Mus musculus Smim40 – Small integral membrane protein 40

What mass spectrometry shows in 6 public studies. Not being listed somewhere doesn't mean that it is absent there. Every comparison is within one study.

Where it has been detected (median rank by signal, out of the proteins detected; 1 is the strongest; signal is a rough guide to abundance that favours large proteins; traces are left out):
- retina | no. 680 of 3800 (6 studies, 330 to 1100)

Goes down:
- rd10 retinal degeneration vs wild type, both dark-reared [retina of dark-reared C57BL/6J mice at about postnatal day 37]: 2× (n=4)
- rd10 retinal degeneration vs wild type [retinas of young adult C57BL/6J mice raised in the dark until P28 then in cyclic light]: 2.7× (n=6)